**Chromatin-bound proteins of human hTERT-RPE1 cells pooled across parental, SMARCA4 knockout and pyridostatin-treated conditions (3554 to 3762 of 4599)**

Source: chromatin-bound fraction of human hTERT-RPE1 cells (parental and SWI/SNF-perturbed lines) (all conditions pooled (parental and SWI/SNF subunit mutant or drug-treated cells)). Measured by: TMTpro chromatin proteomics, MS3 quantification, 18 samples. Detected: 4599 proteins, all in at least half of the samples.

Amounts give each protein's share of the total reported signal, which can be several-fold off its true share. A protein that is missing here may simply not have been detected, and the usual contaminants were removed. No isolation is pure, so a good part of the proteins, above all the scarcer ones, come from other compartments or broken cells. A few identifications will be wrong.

Gene	Accession	Amount (ppm)	Annotated in
SMS	P52788	34	
NUDCD1	Q96RS6	34	cytoplasm and nucleus
PRPF39	Q86UA1	34	nucleus
UBA6	A0AVT1	34	
GRIPAP1	Q4V328	33	early endosome membrane and recycling endosome membrane
MRPS18A	Q9NVS2	33	mitochondrion
CAPN5	O15484	33	
ADAM19	Q9H013	33	membrane
LPP	Q93052	33	nucleus and cytoplasm
TCTN3	Q6NUS6	33	membrane
PXN	P49023	33	cytoplasm and cytoskeleton
ANAPC7	Q9UJX3	33	cytoplasm and cytoskeleton
NRDC	O43847	33	mitochondrion and cell projection
CLK2	P49760	33	nucleus
FKBP9	O95302	33	endoplasmic reticulum
TNRC18	O15417	33	
COL18A1	P39060	33	secreted and extracellular space
LSM3	P62310	33	nucleus
S100A6	P06703	33	nucleus and cytoplasm
YAP1	P46937	33	cytoplasm and nucleus
ATXN10	Q9UBB4	33	cytoplasm and perinuclear region
TUBB4B	P68371	33	cytoplasm and cytoskeleton
APPL2	Q8NEU8	33	early endosome membrane and nucleus
CDK17	Q00537	33	
PTBP3	O95758	33	
HPF1	Q9NWY4	33	chromosome and nucleus
EMC2	Q15006	33	endoplasmic reticulum
TMEM63A	O94886	33	lysosome and early endosome membrane
NDUFV3	P56181	33	mitochondrion
PAIP1	Q9H074	33	cytoplasm
ILVBL	A1L0T0	33	endoplasmic reticulum
SERINC3	Q13530	33	cell membrane and Golgi
PSMA2	P25787	33	cytoplasm and nucleus
HAUS4	Q9H6D7	33	cytoplasm and cytoskeleton
SRD5A3	Q9H8P0	33	endoplasmic reticulum
ERI1	Q8IV48	33	cytoplasm and nucleus
KTI12	Q96EK9	33	
ABHD13	Q7L211	33	membrane
NCK1	P16333	33	cytoplasm and endoplasmic reticulum
GNAI3	P08754	32	cytoplasm and cell membrane
TPD52L2	O43399	32	
DTNA	Q9Y4J8	32	cytoplasm and synapse
LCOR	Q96JN0	32	nucleus
ANAPC2	Q9UJX6	32	
EXOSC6	Q5RKV6	32	cytoplasm and nucleus
SLC25A52	Q3SY17	32	mitochondrion
BCCIP	Q9P287	32	nucleus and cytoplasm
NCOR2	Q9Y618	32	nucleus
BMI1	P35226	32	nucleus and cytoplasm
ZNF609	O15014	32	nucleus
CDC23	Q9UJX2	32	
KAT14	Q9H8E8	32	nucleus and cytoplasm
GUF1	Q8N442	32	mitochondrion
WASHC2A	Q641Q2	32	early endosome membrane and cell membrane
TENT2	Q6PIY7	32	cytoplasm and nucleus
PDCD5	O14737	32	
PSMA3	P25788	32	cytoplasm and nucleus
EHHADH	Q08426	32	peroxisome
PTPA	Q15257	32	cytoplasm and nucleus
SMARCAL1	Q9NZC9	32	nucleus
SCLT1	Q96NL6	32	cytoplasm and cytoskeleton
CD2AP	Q9Y5K6	32	cytoplasm and cytoskeleton
VPS36	Q86VN1	32	cytoplasm and endosome
TMEM101	Q96IK0	32	membrane
DNAJC1	Q96KC8	32	endoplasmic reticulum and nucleus
TOLLIP	Q9H0E2	32	cytoplasm and endosome
SPINDOC	Q9BUA3	32	nucleus and chromosome
MLYCD	O95822	32	cytoplasm and mitochondrion
CENPM	Q9NSP4	32	nucleus and cytoplasm
PRAF2	O60831	32	endosome membrane
HDAC6	Q9UBN7	32	cytoplasm and cytoskeleton
GPC6	Q9Y625	32	cell membrane and secreted
SCARB2	Q14108	32	lysosome
ZBTB2	Q8N680	32	nucleus
PTPN2	P17706	32	endoplasmic reticulum and nucleus
SAP30L	Q9HAJ7	32	nucleus and nucleolus
FAM114A1	Q8IWE2	32	cytoplasm
ETV6	P41212	32	nucleus
MYL6B	P14649	32	
HIBCH	Q6NVY1	32	mitochondrion
SMDT1	Q9H4I9	32	mitochondrion
VPS26A	O75436	32	cytoplasm and endosome membrane
ZNF557	Q8N988	32	nucleus
MED6	O75586	32	nucleus
TNPO3	Q9Y5L0	32	nucleus and cytoplasm
PDGFRB	P09619	31	cell membrane and cytoplasmic vesicle
LOXL2	Q9Y4K0	31	secreted and extracellular space
CSGALNACT2	Q8N6G5	31	Golgi
CCDC61	Q9Y6R9	31	cytoplasm and cytoskeleton
HMG20B	Q9P0W2	31	nucleus and chromosome
SDC2	P34741	31	membrane
MRPL16	Q9NX20	31	mitochondrion
MTHFD1L	Q6UB35	31	mitochondrion
SEC11C	Q9BY50	31	endoplasmic reticulum
PCYT1A	P49585	31	cytoplasm and cytosol
LMF2	Q9BU23	31	endoplasmic reticulum
DAP	P51397	31	
ITSN1	Q15811	31	endomembrane system and synapse
EPN1	Q9Y6I3	31	cytoplasm and cell membrane
TTC19	Q6DKK2	31	mitochondrion
TMEM63B	Q5T3F8	31	cell membrane and endoplasmic reticulum
MTARC2	Q969Z3	31	mitochondrion and peroxisome
VPS41	P49754	31	endosome membrane and late endosome membrane
WDR45B	Q5MNZ6	31	preautophagosomal structure and lysosome
ZSWIM9	Q86XI8	31	
ARPC5L	Q9BPX5	31	cytoplasm and cytoskeleton
ENDOG	Q14249	31	mitochondrion
PIGU	Q9H490	31	endoplasmic reticulum
AK1	P00568	31	cytoplasm
TK1	P04183	30	cytoplasm
NRDE2	Q9H7Z3	30	nucleus and nucleolus
CLTA	P09496	30	cytoplasmic vesicle membrane and membrane
NF1	P21359	30	nucleus and nucleolus
STK3	Q13188	30	cytoplasm and nucleus
CDK7	P50613	30	nucleus and cytoplasm
ABHD12	Q8N2K0	30	endoplasmic reticulum
EHD3	Q9NZN3	30	recycling endosome membrane and cell membrane
TMBIM6	P55061	30	endoplasmic reticulum
SET	Q01105	30	cytoplasm and cytosol
DYNC2H1	Q8NCM8	30	cytoplasm and cytoskeleton
COL2A1	P02458	30	secreted and extracellular space
ITGA7	Q13683	30	membrane
SEPHS1	P49903	30	cell membrane and nucleus
ARL6IP1	Q15041	30	endomembrane system and endoplasmic reticulum
FBXO28	Q9NVF7	30	chromosome and centromere
PTCD2	Q8WV60	30	mitochondrion
YBEY	P58557	30	nucleus
USP8	P40818	30	cytoplasm and nucleus
OMA1	Q96E52	30	mitochondrion
MRPL41	Q8IXM3	30	mitochondrion
SETMAR	Q53H47	30	nucleus and chromosome
ARHGAP12	Q8IWW6	30	
ITGB4	P16144	30	cell membrane and cell junction
IRF2BP2	Q7Z5L9	30	cytoplasm and nucleus
RPGRIP1L	Q68CZ1	30	cytoplasm and cytoskeleton
S100PBP	Q96BU1	30	nucleus
MAGED2	Q9UNF1	30	
ZNF202	O95125	30	nucleus
PLD1	Q13393	30	cytoplasm and perinuclear region
TRIM3	O75382	30	cytoplasm and early endosome
GK	P32189	30	mitochondrion and nucleus
NFS1	Q9Y697	30	mitochondrion and cytoplasm
RAB22A	Q9UL26	30	endosome membrane and cell membrane
SLC25A17	O43808	29	cytoplasm and peroxisome
C4A	P0C0L4	29	secreted and synapse
BDH1	Q02338	29	mitochondrion
ISG15	P05161	29	cytoplasm and secreted
GATA6	Q92908	29	nucleus
FANCI	Q9NVI1	29	nucleus and cytoplasm
DHODH	Q02127	29	mitochondrion
POLR3D	P05423	29	nucleus
AFF1	P51825	29	nucleus
MIGA1	Q8NAN2	29	mitochondrion
TMEM192	Q8IY95	29	lysosome and late endosome
KIAA0319L	Q8IZA0	29	cytoplasmic granule membrane and Golgi
ABCB8	Q9NUT2	29	mitochondrion
RXYLT1	Q9Y2B1	29	Golgi
LOX	P28300	29	secreted and extracellular space
PPP2R1B	P30154	29	
NTMT1	Q9BV86	29	nucleus
DARS2	Q6PI48	29	mitochondrion
RASSF8	Q8NHQ8	29	
SLMAP	Q14BN4	29	cell membrane and sarcolemma
PPP4C	P60510	29	cytoplasm and nucleus
CDYL2	Q8N8U2	29	nucleus
TDRD7	Q8NHU6	29	cytoplasm
COL8A1	P27658	29	secreted and extracellular space
LMOD1	P29536	29	cytoplasm and myofibril
SLC9A1	P19634	29	cell membrane and basolateral cell membrane
NDUFA6	P56556	29	mitochondrion
PRKAB1	Q9Y478	29	
MOB4	Q9Y3A3	29	cytoplasm and perinuclear region
UBR5	O95071	29	nucleus and cytoplasm
METTL15	A6NJ78	29	mitochondrion
BIN3	Q9NQY0	29	cytoplasm and cytoskeleton
FBXW11	Q9UKB1	29	cytoplasm and nucleus
GSTM3	P21266	29	cytoplasm
GAPVD1	Q14C86	29	membrane and endosome
CLIP1	P30622	29	cytoplasm and cytoskeleton
ZBTB7B	O15156	29	nucleus
TNPO2	O14787	29	cytoplasm and nucleus
PLD3	Q8IV08	29	endoplasmic reticulum and lysosome
RTF2	Q9BY42	28	chromosome
TGFBR1	P36897	28	cell membrane and cell junction
TEX30	Q5JUR7	28	
SLC25A15	Q9Y619	28	mitochondrion
CCNB2	O95067	28	
GINM1	Q9NU53	28	membrane
MNAT1	P51948	28	nucleus
LIN52	Q52LA3	28	
TRAF2	Q12933	28	cytoplasm
TXNL1	O43396	28	cytoplasm and nucleus
S100A11	P31949	28	cytoplasm and nucleus
PYM1	Q9BRP8	28	cytoplasm and nucleus
MRPL35	Q9NZE8	28	mitochondrion
TMEM126A	Q9H061	28	mitochondrion
MGME1	Q9BQP7	28	mitochondrion
MRPL32	Q9BYC8	28	mitochondrion
AIRIM	Q9NX04	28	nucleus and cytoplasm
FAM50A	Q14320	28	nucleus
DGCR2	P98153	28	membrane
SMG1	Q96Q15	28	nucleus and cytoplasm
NES	P48681	28	
SDHB	P21912	28	mitochondrion
COX6C	P09669	28	mitochondrion
FKBP15	Q5T1M5	28	cytoplasm and cell projection
UBE4B	O95155	28	cytoplasm and nucleus
USP5	P45974	28	cytoplasm and stress granule
AMIGO2	Q86SJ2	28	cell membrane and nucleus